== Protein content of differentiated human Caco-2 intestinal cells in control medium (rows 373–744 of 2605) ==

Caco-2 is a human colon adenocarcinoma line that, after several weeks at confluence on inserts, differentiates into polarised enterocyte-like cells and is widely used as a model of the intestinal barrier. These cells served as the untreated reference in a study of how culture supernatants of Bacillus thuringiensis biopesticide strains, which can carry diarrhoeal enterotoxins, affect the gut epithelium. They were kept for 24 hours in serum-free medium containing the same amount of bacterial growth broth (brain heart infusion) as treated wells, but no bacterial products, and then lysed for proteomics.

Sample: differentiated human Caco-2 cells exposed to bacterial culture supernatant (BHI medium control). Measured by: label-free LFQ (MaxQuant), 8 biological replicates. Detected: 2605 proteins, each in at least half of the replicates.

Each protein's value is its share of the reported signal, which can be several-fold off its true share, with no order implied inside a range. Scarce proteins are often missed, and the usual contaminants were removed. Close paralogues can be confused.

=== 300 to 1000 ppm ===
ABHD14B (Putative protein-lysine deacylase ABHD14B); ACAA1 (3-ketoacyl-CoA thiolase, peroxisomal); ACOT1 (Acyl-coenzyme A thioesterase 1); ACOT13 (Acyl-coenzyme A thioesterase 13); ACP1 (Low molecular weight phosphotyrosine protein phosphatase); ACSL5 (Long-chain-fatty-acid--CoA ligase 5); ACTN1 (Alpha-actinin-1); ACTR1A (Alpha-centractin); ACTR2 (Actin-related protein 2); ACTR3 (Actin-related protein 3); AKR1B1 (Aldo-keto reductase family 1 member B1).
AKR7A2 (Aflatoxin B1 aldehyde reductase member 2); ALDH5A1 (Succinate-semialdehyde dehydrogenase, mitochondrial); ALDH9A1 (4-trimethylaminobutyraldehyde dehydrogenase); ANP32A (Acidic leucine-rich nuclear phosphoprotein 32 family member A); ANXA11 (Annexin A11); ANXA13 (Annexin A13); APEX1 (DNA repair nuclease/redox regulator APEX1); ARCN1 (Coatomer subunit delta); ARL6IP1 (ADP-ribosylation factor-like protein 6-interacting protein 1); ARPC3 (Actin-related protein 2/3 complex subunit 3); ARPC4 (Actin-related protein 2/3 complex subunit 4).
ARPC5 (Actin-related protein 2/3 complex subunit 5); ASL (Argininosuccinate lyase); ATOX1 (Copper transport protein ATOX1); ATP5ME (ATP synthase F(0) complex subunit e, mitochondrial); ATP5MK (ATP synthase F(0) complex subunit k, mitochondrial); ATP5PB (ATP synthase peripheral stalk subunit b, mitochondrial); ATP5PD (ATP synthase peripheral stalk subunit d, mitochondrial); ATP6V1A (V-type proton ATPase catalytic subunit A); BCAT2 (Branched-chain-amino-acid aminotransferase, mitochondrial); BPHL (Serine hydrolase BPHL); BPNT1 (3'(2'),5'-bisphosphate nucleotidase 1).
BSG (Basigin); BTF3 (Transcription factor BTF3); CAMK2D (Calcium/calmodulin-dependent protein kinase type II subunit delta); CAND1 (Cullin-associated NEDD8-dissociated protein 1); CAPN1 (Calpain-1 catalytic subunit); CAPZA2 (F-actin-capping protein subunit alpha-2); CAPZB (F-actin-capping protein subunit beta); CARHSP1 (Calcium-regulated heat-stable protein 1); CAT (Catalase); CBR3 (Carbonyl reductase [NADPH] 3); CCAR1 (Cell division cycle and apoptosis regulator protein 1).
CCT5 (T-complex protein 1 subunit epsilon); CCT6A (T-complex protein 1 subunit zeta); CD9 (CD9 antigen); CDC42 (Cell division control protein 42 homolog); CDK1 (Cyclin-dependent kinase 1); CHCHD2/CHCHD2P9 (Coiled-coil-helix-coiled-coil-helix domain-containing protein 2); CLNS1A (Methylosome subunit pICln); COMT (Catechol O-methyltransferase); COPA (Coatomer subunit alpha); COPB1 (Coatomer subunit beta); COPB2 (Coatomer subunit beta').
CORO1B (Coronin-1B); COX4I1 (Cytochrome c oxidase subunit 4 isoform 1, mitochondrial); COX5A (Cytochrome c oxidase subunit 5A, mitochondrial); COX6B1 (Cytochrome c oxidase subunit 6B1); CRYZ (Quinone oxidoreductase); CTNNA1 (Catenin alpha-1); CTNND1 (Catenin delta-1); DARS1 (Aspartate--tRNA ligase, cytoplasmic); DDAH2 (Putative hydrolase DDAH2); DDX17 (Probable ATP-dependent RNA helicase DDX17); DDX39B (Spliceosome RNA helicase DDX39B).
DECR1 (2,4-dienoyl-CoA reductase [(3E)-enoyl-CoA-producing], mitochondrial); DHRS7 (Dehydrogenase/reductase SDR family member 7); DLAT (Dihydrolipoyllysine-residue acetyltransferase component of pyruvate dehydrogenase complex, mitochondrial); DPP7 (Dipeptidyl peptidase 2); DYNC1H1 (Cytoplasmic dynein 1 heavy chain 1); DYNLRB1 (Dynein light chain roadblock-type 1); EBP (3-beta-hydroxysteroid-Delta(8),Delta(7)-isomerase); EIF4A1 (Eukaryotic initiation factor 4A-I); EIF4G1 (Eukaryotic translation initiation factor 4 gamma 1); EIF6 (Eukaryotic translation initiation factor 6); EPHX1 (Epoxide hydrolase 1).
ERGIC1 (Endoplasmic reticulum-Golgi intermediate compartment protein 1); ERP29 (Endoplasmic reticulum resident protein 29); ETHE1 (Persulfide dioxygenase ETHE1, mitochondrial); F11R (Junctional adhesion molecule A); FAHD1 (Oxaloacetate tautomerase FAHD1, mitochondrial); FAU (Ubiquitin-like FUBI-ribosomal protein eS30 fusion protein); FKBP11 (Peptidyl-prolyl cis-trans isomerase FKBP11); FKBP1A (Peptidyl-prolyl cis-trans isomerase FKBP1A); FKBP3 (Peptidyl-prolyl cis-trans isomerase FKBP3); FKBP4 (Peptidyl-prolyl cis-trans isomerase FKBP4); FUBP1 (Far upstream element-binding protein 1).
FUS (RNA-binding protein FUS); GARS1 (Glycine--tRNA ligase); GCHFR (GTP cyclohydrolase 1 feedback regulatory protein); GIPC2 (PDZ domain-containing protein GIPC2); GLB1 (Beta-galactosidase); GLOD4 (Glyoxalase domain-containing protein 4); GLRX (Glutaredoxin-1); GLS (Glutaminase kidney isoform, mitochondrial); GNAI2/GNAI1 (Guanine nucleotide-binding protein G(i) subunit alpha-2); GNB1 (Guanine nucleotide-binding protein G(I)/G(S)/G(T) subunit beta-1); GNPDA1 (Glucosamine-6-phosphate deaminase 1).
GPD2 (Glycerol-3-phosphate dehydrogenase, mitochondrial); GRHPR (Glyoxylate reductase/hydroxypyruvate reductase); GRPEL1 (GrpE protein homolog 1, mitochondrial); GSR (Glutathione reductase, mitochondrial); H1-0 (Histone H1.0); H1-2/H1-4/H1-3/… (Histone H1.2); HDHD3 (Haloacid dehalogenase-like hydrolase domain-containing protein 3); HEXB (Beta-hexosaminidase subunit beta); HIBCH (3-hydroxyisobutyryl-CoA hydrolase, mitochondrial); HMGB2 (High mobility group protein B2); HMGCL (Hydroxymethylglutaryl-CoA lyase, mitochondrial).
HNMT (Histamine N-methyltransferase); HNRNPA0 (Heterogeneous nuclear ribonucleoprotein A0); HNRNPAB (Heterogeneous nuclear ribonucleoprotein A/B); HNRNPF (Heterogeneous nuclear ribonucleoprotein F); HNRNPM (Heterogeneous nuclear ribonucleoprotein M); HPRT1 (Hypoxanthine-guanine phosphoribosyltransferase); HSD17B11 (Estradiol 17-beta-dehydrogenase 11); HSD17B12 (Very-long-chain 3-oxoacyl-CoA reductase); HSD17B2 (17-beta-hydroxysteroid dehydrogenase type 2); HSDL2 (Hydroxysteroid dehydrogenase-like protein 2); HTATIP2 (Protein HTATIP2).
HYOU1 (Hypoxia up-regulated protein 1); IARS2 (Isoleucine--tRNA ligase, mitochondrial); IDI1 (Isopentenyl-diphosphate Delta-isomerase 1); IGF2BP3 (Insulin-like growth factor 2 mRNA-binding protein 3); IGF2R (Cation-independent mannose-6-phosphate receptor); IPO7 (Importin-7); KPNB1 (Importin subunit beta-1); LAP3 (Cytosol aminopeptidase); LASP1 (LIM and SH3 domain protein 1); LMAN1 (Protein ERGIC-53); LMAN2 (Vesicular integral-membrane protein VIP36).
LTA4H (Leukotriene A-4 hydrolase); LYPLA1 (Acyl-protein thioesterase 1); MAPRE1 (Microtubule-associated protein RP/EB family member 1); ME1 (NADP-dependent malic enzyme); MIX23 (Protein MIX23); MPST (3-mercaptopyruvate sulfurtransferase); MRPL12 (Large ribosomal subunit protein bL12m); MSMO1 (Methylsterol monooxygenase 1); MT-CO2 (Cytochrome c oxidase subunit 2); MTHFD1 (C-1-tetrahydrofolate synthase, cytoplasmic); MTPN (Myotrophin).
MYDGF (Myeloid-derived growth factor); NAMPT (Nicotinamide phosphoribosyltransferase); NANS (N-acetylneuraminate-9-phosphate synthase); NARS1 (Asparagine--tRNA ligase, cytoplasmic); NAXE (NAD(P)H-hydrate epimerase); NDUFAB1 (Acyl carrier protein, mitochondrial); NHERF1 (Na(+)/H(+) exchange regulatory cofactor NHE-RF1); NIT2 (Omega-amidase NIT2); NME1 (Nucleoside diphosphate kinase A); NSDHL (Sterol-4-alpha-carboxylate 3-dehydrogenase, decarboxylating); NUTF2 (Nuclear transport factor 2).
OLA1 (Obg-like ATPase 1); OTUB1 (Ubiquitin thioesterase OTUB1); PAFAH1B3 (Platelet-activating factor acetylhydrolase IB subunit alpha1); PC (Pyruvate carboxylase, mitochondrial); PCBD1 (Pterin-4-alpha-carbinolamine dehydratase); PCMT1 (Protein-L-isoaspartate(D-aspartate) O-methyltransferase); PDCD10 (Programmed cell death protein 10); PDHA1 (Pyruvate dehydrogenase E1 component subunit alpha, somatic form, mitochondrial); PDHB (Pyruvate dehydrogenase E1 component subunit beta, mitochondrial); PEPD (Xaa-Pro dipeptidase); PFKL (ATP-dependent 6-phosphofructokinase, liver type).
PFKP (ATP-dependent 6-phosphofructokinase, platelet type); PGM1 (Phosphoglucomutase-1); PLIN3 (Perilipin-3); POLDIP2 (Polymerase delta-interacting protein 2); POR (NADPH--cytochrome P450 reductase); PPA2 (Inorganic pyrophosphatase 2, mitochondrial); PPP1CA (Serine/threonine-protein phosphatase PP1-alpha catalytic subunit); PPP2CA/PPP2CB (Serine/threonine-protein phosphatase 2A catalytic subunit alpha isoform); PPP2R1A (Serine/threonine-protein phosphatase 2A 65 kDa regulatory subunit A alpha isoform); PRSS8 (Prostasin); PSMA2 (Proteasome subunit alpha type-2).
PSMA3 (Proteasome subunit alpha type-3); PSMA4 (Proteasome subunit alpha type-4); PSMA5 (Proteasome subunit alpha type-5); PSMB1 (Proteasome subunit beta type-1); PSMB3 (Proteasome subunit beta type-3); PSMD1 (26S proteasome non-ATPase regulatory subunit 1); PSMD11 (26S proteasome non-ATPase regulatory subunit 11); PSMD13 (26S proteasome non-ATPase regulatory subunit 13); PSMD14 (26S proteasome non-ATPase regulatory subunit 14); PSMD7 (26S proteasome non-ATPase regulatory subunit 7); PSPH (Phosphoserine phosphatase).
PTRHD1 (Putative peptidyl-tRNA hydrolase PTRHD1); PYCR1 (Pyrroline-5-carboxylate reductase 1, mitochondrial); PYCR2 (Pyrroline-5-carboxylate reductase 2); QDPR (Dihydropteridine reductase); RAB11B (Ras-related protein Rab-11B); RAC1/RAC3 (Ras-related C3 botulinum toxin substrate 1); RALB (Ras-related protein Ral-B); RANBP1 (Ran-specific GTPase-activating protein); RAPH1 (Ras-associated and pleckstrin homology domains-containing protein 1); RARS1 (Arginine--tRNA ligase, cytoplasmic); RBKS (Ribokinase).
REEP5 (Receptor expression-enhancing protein 5); REEP6 (Receptor expression-enhancing protein 6); RHOA (Transforming protein RhoA); RNH1 (Ribonuclease inhibitor); RNPEP (Aminopeptidase B); RPA2 (Replication protein A 32 kDa subunit); RPA3 (Replication protein A 14 kDa subunit); RPL12 (Large ribosomal subunit protein uL11); RPL13 (Large ribosomal subunit protein eL13); RPL13A (Large ribosomal subunit protein uL13); RPL23A (Large ribosomal subunit protein uL23).
RPL24 (Large ribosomal subunit protein eL24); RPL26 (Large ribosomal subunit protein uL24); RPL27A (Large ribosomal subunit protein uL15); RPL28 (Large ribosomal subunit protein eL28); RPL3 (Large ribosomal subunit protein uL3); RPL31 (Large ribosomal subunit protein eL31); RPL32 (Large ribosomal subunit protein eL32); RPL35 (Large ribosomal subunit protein uL29); RPL37A (Large ribosomal subunit protein eL43); RPRD1B (Regulation of nuclear pre-mRNA domain-containing protein 1B); RPS11 (Small ribosomal subunit protein uS17).
RPS12 (Small ribosomal subunit protein eS12); RPS14 (Small ribosomal subunit protein uS11); RPS15A (Small ribosomal subunit protein uS8); RPS17 (Small ribosomal subunit protein eS17); RPS19 (Small ribosomal subunit protein eS19); RPS25 (Small ribosomal subunit protein eS25); RPS26/RPS26P11 (Small ribosomal subunit protein eS26); RPS27L/RPS27 (Ribosomal protein eS27-like); RPS29 (Small ribosomal subunit protein uS14); RPS6 (Small ribosomal subunit protein eS6); SAR1A (Small COPII coat GTPase SAR1A).
SCARB2 (Lysosome membrane protein 2); SCCPDH (Saccharopine dehydrogenase-like oxidoreductase); SEC13 (Protein SEC13 homolog); SEC22B (Vesicle-trafficking protein SEC22b); SEC24C (Protein transport protein Sec24C); SEPTIN7 (Septin-7); SFN (14-3-3 protein sigma); SFPQ (Splicing factor, proline- and glutamine-rich); SFXN1 (Sideroflexin-1); SH3BGRL2 (SH3 domain-binding glutamic acid-rich-like protein 2); SH3BGRL3 (SH3 domain-binding glutamic acid-rich-like protein 3).
SHMT2 (Serine hydroxymethyltransferase, mitochondrial); SLC25A13 (Electrogenic aspartate/glutamate antiporter SLC25A13, mitochondrial); SLC25A24 (Mitochondrial adenyl nucleotide antiporter SLC25A24); SMS (Spermine synthase); SND1 (Staphylococcal nuclease domain-containing protein 1); SNRPD3 (Small nuclear ribonucleoprotein Sm D3); SNRPE (Small nuclear ribonucleoprotein E); SORD (Sorbitol dehydrogenase); SPR (Sepiapterin reductase); SRI (Sorcin); SSB (Lupus La protein).
SSR4 (Translocon-associated protein subunit delta); SUB1 (Activated RNA polymerase II transcriptional coactivator p15); SULT2A1 (Sulfotransferase 2A1); SYPL1 (Synaptophysin-like protein 1); TBCA (Tubulin-specific chaperone A); TCP1 (T-complex protein 1 subunit alpha); TECR (Very-long-chain enoyl-CoA reductase); TGM2 (Protein-glutamine gamma-glutamyltransferase 2); TKFC (Triokinase/FMN cyclase); TM9SF3 (Transmembrane 9 superfamily member 3); TMED2 (Transmembrane emp24 domain-containing protein 2).
TMED7 (Transmembrane emp24 domain-containing protein 7); TMEM256 (Transmembrane protein 256); TMEM97 (Sigma intracellular receptor 2); TMX1 (Thioredoxin-related transmembrane protein 1); TOMM40 (Mitochondrial import receptor subunit TOM40 homolog); TRAP1 (Heat shock protein 75 kDa, mitochondrial); TSN (Translin); TST (Thiosulfate sulfurtransferase); TXNDC17 (Thioredoxin domain-containing protein 17); UBE2I (SUMO-conjugating enzyme UBC9); UBE2L3 (Ubiquitin-conjugating enzyme E2 L3).
UBE2N (Ubiquitin-conjugating enzyme E2 N); UGP2 (UTP--glucose-1-phosphate uridylyltransferase); UQCRC2 (Cytochrome b-c1 complex subunit 2, mitochondrial); VDAC3 (Non-selective voltage-gated ion channel VDAC3); VPS29 (Vacuolar protein sorting-associated protein 29); VPS35 (Vacuolar protein sorting-associated protein 35); WDR1 (WD repeat-containing protein 1).

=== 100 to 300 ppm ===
ABRACL (Costars family protein ABRACL); ACADS (Short-chain specific acyl-CoA dehydrogenase, mitochondrial); ACADVL (Very long-chain specific acyl-CoA dehydrogenase, mitochondrial); ACO2 (Aconitate hydratase, mitochondrial); AGMAT (Guanidino acid hydrolase, mitochondrial); AIFM1 (Apoptosis-inducing factor 1, mitochondrial); APMAP (Adipocyte plasma membrane-associated protein); APOE (Apolipoprotein E); ARHGDIA (Rho GDP-dissociation inhibitor 1); ARL1 (ADP-ribosylation factor-like protein 1); ARPC1B (Actin-related protein 2/3 complex subunit 1B); ARPC2 (Actin-related protein 2/3 complex subunit 2); ASS1 (Argininosuccinate synthase); ATP6V1F (V-type proton ATPase subunit F); CACYBP (Calcyclin-binding protein); CAPNS1 (Calpain small subunit 1); CBX3 (Chromobox protein homolog 3); COPZ1 (Coatomer subunit zeta-1); CTNNB1 (Catenin beta-1); DCXR (L-xylulose reductase); DPP3 (Dipeptidyl peptidase 3); EHD1/EHD3 (EH domain-containing protein 1); EIF2S3/EIF2S3B (Eukaryotic translation initiation factor 2 subunit 3); EIF3B (Eukaryotic translation initiation factor 3 subunit B); EIF3M (Eukaryotic translation initiation factor 3 subunit M); ELOC (Elongin-C); EML4 (Echinoderm microtubule-associated protein-like 4); FAM162A (Protein FAM162A).
FARSB (Phenylalanine--tRNA ligase beta subunit); GSS (Glutathione synthetase); HEBP1 (Heme-binding protein 1); HNRNPL (Heterogeneous nuclear ribonucleoprotein L); HSD17B10 (3-hydroxyacyl-CoA dehydrogenase type-2); KDELR1 (ER lumen protein-retaining receptor 1); KHSRP (Far upstream element-binding protein 2); LACTB2 (Endoribonuclease LACTB2); LBR (Delta(14)-sterol reductase LBR); LONP1 (Lon protease homolog, mitochondrial); LRPPRC (Leucine-rich PPR motif-containing protein, mitochondrial); MACROD1 (ADP-ribose glycohydrolase MACROD1); MAPK1 (Mitogen-activated protein kinase 1); MCTS1 (Malignant T-cell-amplified sequence 1); MOGS (Mannosyl-oligosaccharide glucosidase); MT-ATP6 (ATP synthase F(0) complex subunit a); MVD (Diphosphomevalonate decarboxylase); NACA (Nascent polypeptide-associated complex subunit alpha, muscle-specific form); NEDD8 (Ubiquitin-like protein NEDD8); NONO (Non-POU domain-containing octamer-binding protein); NPEPPS (Puromycin-sensitive aminopeptidase); PCBP2 (Poly(rC)-binding protein 2); PGRMC2 (Membrane-associated progesterone receptor component 2); PLIN2 (Perilipin-2); POFUT1 (GDP-fucose protein O-fucosyltransferase 1); PRDX4 (Peroxiredoxin-4); PRPS2 (Ribose-phosphate pyrophosphokinase 2); PRRC1 (Protein PRRC1).
PSMB6 (Proteasome subunit beta type-6); PSMC3 (26S proteasome regulatory subunit 6A); PSMD2 (26S proteasome non-ATPase regulatory subunit 2); RAB10 (Ras-related protein Rab-10); RAB1B (Ras-related protein Rab-1B); RAB2A (Ras-related protein Rab-2A); RAP2C/RAP2B/RAP2A (Ras-related protein Rap-2c); RDX (Radixin); RIDA (2-iminobutanoate/2-iminopropanoate deaminase); RPL23 (Large ribosomal subunit protein uL14); RPS6KA3 (Ribosomal protein S6 kinase alpha-3); RRBP1 (Ribosome-binding protein 1); RTCB (RNA-splicing ligase RtcB homolog); SC5D (Lathosterol oxidase); SEC24A (Protein transport protein Sec24A); SEC31A (Protein transport protein Sec31A); SLC25A20 (Mitochondrial carnitine/acylcarnitine carrier protein); SNRPD1 (Small nuclear ribonucleoprotein Sm D1); SNRPN/SNRPB (Small nuclear ribonucleoprotein-associated protein N); SRSF2 (Serine/arginine-rich splicing factor 2); SRSF7 (Serine/arginine-rich splicing factor 7); SSR1 (Translocon-associated protein subunit alpha); STT3A (Dolichyl-diphosphooligosaccharide--protein glycosyltransferase subunit STT3A); TFG (Protein TFG); TMCO1 (Calcium load-activated calcium channel); TMEM33 (Transmembrane protein 33); TMPO (Lamina-associated polypeptide 2, isoforms beta/gamma); TUBB2B (Tubulin beta-2B chain).
U2AF1 (Splicing factor U2AF 35 kDa subunit); U2AF2 (Splicing factor U2AF 65 kDa subunit); UFM1 (Ubiquitin-fold modifier 1); VAPB (Vesicle-associated membrane protein-associated protein B/C); VASP (Vasodilator-stimulated phosphoprotein); XPNPEP1 (Xaa-Pro aminopeptidase 1).